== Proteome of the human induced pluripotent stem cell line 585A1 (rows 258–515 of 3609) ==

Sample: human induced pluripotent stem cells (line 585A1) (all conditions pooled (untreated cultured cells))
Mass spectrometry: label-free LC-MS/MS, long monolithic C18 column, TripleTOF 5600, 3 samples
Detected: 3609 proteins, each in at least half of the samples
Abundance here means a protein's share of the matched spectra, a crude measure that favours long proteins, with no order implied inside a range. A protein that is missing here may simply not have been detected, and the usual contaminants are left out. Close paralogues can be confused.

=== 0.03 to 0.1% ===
ACAA2 – 3-ketoacyl-CoA thiolase, mitochondrial
ACADVL – Very long-chain specific acyl-CoA dehydrogenase, mitochondrial
ACIN1 – Apoptotic chromatin condensation inducer in the nucleus
ACLY – ATP-citrate synthase
ACSL3 – Fatty acid CoA ligase Acsl3
ACTL6A – Actin-like protein 6A
ACTN1 – Alpha-actinin-1
AFDN – Afadin
AGPS – Alkyldihydroxyacetonephosphate synthase, peroxisomal
AHCY – Adenosylhomocysteinase
AIFM1 – Apoptosis-inducing factor 1, mitochondrial
ALDH2 – Aldehyde dehydrogenase, mitochondrial
ALDH7A1 – Alpha-aminoadipic semialdehyde dehydrogenase
ALYREF – THO complex subunit 4
AP2B1 – AP-2 complex subunit beta
API5 – Apoptosis inhibitor 5
APRT – Adenine phosphoribosyltransferase
ATP5PB – ATP synthase peripheral stalk subunit b, mitochondrial
ATP5PD – ATP synthase peripheral stalk subunit d, mitochondrial
ATP5PO – ATP synthase peripheral stalk subunit OSCP, mitochondrial
BAZ1B – Tyrosine-protein kinase BAZ1B
CALU – Calumenin
CAP1 – Adenylyl cyclase-associated protein 1
CBX3 – Chromobox protein homolog 3
CBX5 – Chromobox protein homolog 5
CDC42 – Cell division control protein 42 homolog
CDC5L – Cell division cycle 5-like protein
CKAP4 – Cytoskeleton-associated protein 4
CKAP5 – Cytoskeleton-associated protein 5
CKB – Creatine kinase B-type
CLIC4 – Chloride intracellular channel protein 4
CNDP2 – Cytosolic non-specific dipeptidase
CNN3 – Calponin-3
COPB1 – Coatomer subunit beta
COPB2 – Coatomer subunit beta'
COPG2 – Coatomer subunit gamma-2
CPNE1 – Copine-1
CRYZ – Quinone oxidoreductase
CS – Citrate synthase, mitochondrial
CTNNB1 – Catenin beta-1
CTNND1 – Catenin delta-1
CYB5R3 – NADH-cytochrome b5 reductase 3
CYP2S1 – Cytochrome P450 2S1
DARS1 – Aspartate--tRNA ligase, cytoplasmic
DAZAP1 – DAZ-associated protein 1
DBN1 – Drebrin
DDOST – Dolichyl-diphosphooligosaccharide--protein glycosyltransferase 48 kDa subunit
DDX46 – Probable ATP-dependent RNA helicase DDX46
DDX6 – Probable ATP-dependent RNA helicase DDX6
DKC1 – H/ACA ribonucleoprotein complex subunit DKC1
DLD – Dihydrolipoyl dehydrogenase, mitochondrial
DNM1L – Dynamin-1-like protein
DNMT3A – DNA (cytosine-5)-methyltransferase 3A
DPPA4 – Developmental pluripotency-associated protein 4
ECHS1 – Enoyl-CoA hydratase, mitochondrial
EIF3B – Eukaryotic translation initiation factor 3 subunit B
EIF3E – Eukaryotic translation initiation factor 3 subunit E
EIF3L – Eukaryotic translation initiation factor 3 subunit L
EIF4G1 – Eukaryotic translation initiation factor 4 gamma 1
EIF5A – Eukaryotic translation initiation factor 5A-1
ETFA – Electron transfer flavoprotein subunit alpha, mitochondrial
FBL – rRNA 2'-O-methyltransferase fibrillarin
FDFT1 – Squalene synthase
FKBP10 – Peptidyl-prolyl cis-trans isomerase FKBP10
FKBP4 – Peptidyl-prolyl cis-trans isomerase FKBP4
FKBP8 – Peptidyl-prolyl cis-trans isomerase FKBP8
FLOT2 – Flotillin-2
FSCN1 – Fascin
FUBP1 – Far upstream element-binding protein 1
GARS1 – Glycine--tRNA ligase
GART – Trifunctional purine biosynthetic protein adenosine-3
GLB1 – Beta-galactosidase
GLDC – Glycine dehydrogenase (decarboxylating), mitochondrial
GLUD1 – Glutamate dehydrogenase 1, mitochondrial
GMPS – GMP synthase [glutamine-hydrolyzing]
GNAI2 – Guanine nucleotide-binding protein G(i) subunit alpha-2
GNB1 – Guanine nucleotide-binding protein G(I)/G(S)/G(T) subunit beta-1
GNL3 – Guanine nucleotide-binding protein-like 3
GPD2 – Glycerol-3-phosphate dehydrogenase, mitochondrial
GPI – Glucose-6-phosphate isomerase
GSTP1 – Glutathione S-transferase P
GTF3C1 – General transcription factor 3C polypeptide 1
H1-4 – Histone H1.4
H1-5 – Histone H1.5
HACD3 – Very-long-chain (3R)-3-hydroxyacyl-CoA dehydratase 3
HDLBP – Vigilin
HK2 – Hexokinase-2
HMGA1 – High mobility group protein HMG-I/HMG-Y
HMGB1 – High mobility group protein B1
HNRNPA0 – Heterogeneous nuclear ribonucleoprotein A0
HNRNPAB – Heterogeneous nuclear ribonucleoprotein A/B
HNRNPDL – Heterogeneous nuclear ribonucleoprotein D-like
HNRNPUL1 – Heterogeneous nuclear ribonucleoprotein U-like protein 1
HSD17B10 – 3-hydroxyacyl-CoA dehydrogenase type-2
HSD17B12 – Very-long-chain 3-oxoacyl-CoA reductase
HSPE1 – 10 kDa heat shock protein, mitochondrial
HSPH1 – Heat shock protein 105 kDa
HUWE1 – E3 ubiquitin-protein ligase HUWE1
IDH1 – Isocitrate dehydrogenase [NADP] cytoplasmic
IDH2 – Isocitrate dehydrogenase [NADP], mitochondrial
IGF2R – Cation-independent mannose-6-phosphate receptor
IMPDH2 – Inosine-5'-monophosphate dehydrogenase 2
IPO7 – Importin-7
KDM1A – Lysine-specific histone demethylase 1A
KTN1 – Kinectin
LIN28A – Protein lin-28 homolog A
LRP1 – Prolow-density lipoprotein receptor-related protein 1
LRRC59 – Leucine-rich repeat-containing protein 59
MACROH2A1 – Core histone macro-H2A.1
MAP1B – Microtubule-associated protein 1B
MAP4 – Microtubule-associated protein 4
MARS1 – Methionine--tRNA ligase, cytoplasmic
MCM5 – DNA replication licensing factor MCM5
MDH1 – Malate dehydrogenase, cytoplasmic
ME2 – NAD-dependent malic enzyme, mitochondrial
MSN – Moesin
MTA3 – Metastasis-associated protein MTA3
MTHFD1L – Monofunctional C1-tetrahydrofolate synthase, mitochondrial
MTREX – Exosome RNA helicase MTR4
MYL12A – Myosin regulatory light chain 12A
NDUFS1 – NADH-ubiquinone oxidoreductase 75 kDa subunit, mitochondrial
NDUFS3 – NADH dehydrogenase [ubiquinone] iron-sulfur protein 3, mitochondrial
NIPSNAP1 – Protein NipSnap homolog 1
NLN – Neurolysin, mitochondrial
NOC2L – Nucleolar complex protein 2 homolog
NPC2 – NPC intracellular cholesterol transporter 2
NPEPPS – Puromycin-sensitive aminopeptidase
NT5DC2 – 5'-nucleotidase domain-containing protein 2
NUDT21 – Cleavage and polyadenylation specificity factor subunit 5
NUP107 – Nuclear pore complex protein Nup107
NUP160 – Nuclear pore complex protein Nup160
NUP210 – Nuclear pore membrane glycoprotein 210
NUP98 – Nuclear pore complex protein Nup98-Nup96
OGDH – 2-oxoglutarate dehydrogenase complex component E1
OPA1 – Dynamin-like GTPase OPA1, mitochondrial
PA2G4 – Proliferation-associated protein 2G4
PARK7 – Parkinson disease protein 7
PCBP2 – Poly(rC)-binding protein 2
PCK2 – Phosphoenolpyruvate carboxykinase [GTP], mitochondrial
PDHA1 – Pyruvate dehydrogenase E1 component subunit alpha, somatic form, mitochondrial
PDHB – Pyruvate dehydrogenase E1 component subunit beta, mitochondrial
PDS5B – Sister chromatid cohesion protein PDS5 homolog B
PEBP1 – Phosphatidylethanolamine-binding protein 1
PELP1 – Proline-, glutamic acid- and leucine-rich protein 1
PGAM1 – Phosphoglycerate mutase 1
PGRMC1 – Membrane-associated progesterone receptor component 1
PLS3 – Plastin-3
PODXL – Podocalyxin
POLD1 – DNA polymerase delta catalytic subunit
POLR2A – DNA-directed RNA polymerase II subunit RPB1
POR – NADPH--cytochrome P450 reductase
PPIB – Peptidyl-prolyl cis-trans isomerase B
PRDX2 – Peroxiredoxin-2
PRDX4 – Peroxiredoxin-4
PRDX5 – Peroxiredoxin-5, mitochondrial
PRDX6 – Peroxiredoxin-6
PRKCSH – Glucosidase 2 subunit beta
PRMT1 – Protein arginine N-methyltransferase 1
PRPF6 – Pre-mRNA-processing factor 6
PSAP – Prosaposin
PSAT1 – Phosphoserine aminotransferase
PSMC1 – 26S proteasome regulatory subunit 4
PSMC2 – 26S proteasome regulatory subunit 7
PSMC3 – 26S proteasome regulatory subunit 6A
PSMD1 – 26S proteasome non-ATPase regulatory subunit 1
PSMD2 – 26S proteasome non-ATPase regulatory subunit 2
PTBP2 – Polypyrimidine tract-binding protein 2
PUF60 – Poly(U)-binding-splicing factor PUF60
PUM3 – Pumilio homolog 3
QARS1 – Glutamine--tRNA ligase
RAB1A – Ras-related protein Rab-1A
RAB2A – Ras-related protein Rab-2A
RAB7A – Ras-related protein Rab-7a
RALY – RNA-binding protein Raly
RAN – GTP-binding nuclear protein Ran
RANGAP1 – Ran GTPase-activating protein 1
RARS1 – Arginine--tRNA ligase, cytoplasmic
RBBP4 – Histone-binding protein RBBP4
RBM14 – RNA-binding protein 14
RBM25 – RNA-binding protein 25
RBM39 – RNA-binding protein 39
RBM4 – RNA-binding protein 4
RCN1 – Reticulocalbin-1
RCN2 – Reticulocalbin-2
RHOA – Transforming protein RhoA
RPA1 – Replication protein A 70 kDa DNA-binding subunit
RPL10A – Large ribosomal subunit protein uL1
RPL12 – Large ribosomal subunit protein uL11
RPL13A – Large ribosomal subunit protein uL13
RPL15 – Large ribosomal subunit protein eL15
RPL17 – Large ribosomal subunit protein uL22
RPL3 – Large ribosomal subunit protein uL3
RPL5 – Large ribosomal subunit protein uL18
RPL9 – Large ribosomal subunit protein uL6
RPLP1 – Large ribosomal subunit protein P1
RPLP2 – Large ribosomal subunit protein P2
RPS11 – Small ribosomal subunit protein uS17
RPS12 – Small ribosomal subunit protein eS12
RPS15A – Small ribosomal subunit protein uS8
RPS16 – Small ribosomal subunit protein uS9
RPS17 – Small ribosomal subunit protein eS17
RPS3A – Small ribosomal subunit protein eS1
RPS5 – Small ribosomal subunit protein uS7
RPS8 – Small ribosomal subunit protein eS8
RRBP1 – Ribosome-binding protein 1
RRP12 – RRP12-like protein
RTN4 – Reticulon-4
RTRAF – RNA transcription, translation and transport factor protein
RUVBL1 – RuvB-like 1
RUVBL2 – RuvB-like 2
SAFB – Scaffold attachment factor B1
SALL4 – Sal-like protein 4
SF3A3 – Splicing factor 3A subunit 3
SF3B2 – Splicing factor 3B subunit 2
SIN3A – Paired amphipathic helix protein Sin3a
SLC3A2 – Amino acid transporter heavy chain SLC3A2
SMC1A – Structural maintenance of chromosomes protein 1A
SMCHD1 – Structural maintenance of chromosomes flexible hinge domain-containing protein 1
SNRNP70 – U1 small nuclear ribonucleoprotein 70 kDa
SNRPA1 – U2 small nuclear ribonucleoprotein A'
SNRPD2 – Small nuclear ribonucleoprotein Sm D2
SRP72 – Signal recognition particle subunit SRP72
SRRM2 – Serine/arginine repetitive matrix protein 2
SRRT – Serrate RNA effector molecule homolog
SRSF10 – Serine/arginine-rich splicing factor 10
SRSF7 – Serine/arginine-rich splicing factor 7
SRSF9 – Serine/arginine-rich splicing factor 9
SSBP1 – Single-stranded DNA-binding protein, mitochondrial
STIP1 – Stress-induced-phosphoprotein 1
STOML2 – Stomatin-like protein 2, mitochondrial
SYMPK – Symplekin
SYNE2 – Nesprin-2
TARDBP – TAR DNA-binding protein 43
TBL3 – Transducin beta-like protein 3
TEX10 – Testis-expressed protein 10
THRAP3 – Thyroid hormone receptor-associated protein 3
TLN1 – Talin-1
TMPO – Lamina-associated polypeptide 2, isoform alpha
TNPO1 – Transportin-1
TOMM40 – Mitochondrial import receptor subunit TOM40 homolog
TOP1 – DNA topoisomerase 1
TPM4 – Tropomyosin alpha-4 chain
TRA2B – Transformer-2 protein homolog beta
TXNDC5 – Thioredoxin domain-containing protein 5
U2AF2 – Splicing factor U2AF 65 kDa subunit
UBTF – Nucleolar transcription factor 1
UGDH – UDP-glucose 6-dehydrogenase
USP39 – Ubiquitin carboxyl-terminal hydrolase 39
USP5 – Ubiquitin carboxyl-terminal hydrolase 5
USP7 – Ubiquitin carboxyl-terminal hydrolase 7
USP9X – Ubiquitin carboxyl-terminal hydrolase 9X
VARS1 – Valine--tRNA ligase
WDR1 – WD repeat-containing protein 1
WDR75 – WD repeat-containing protein 75
XRN2 – 5'-3' exoribonuclease 2
YARS1 – Tyrosine--tRNA ligase, cytoplasmic
YWHAQ – 14-3-3 protein theta
ZMYM2 – Zinc finger MYM-type protein 2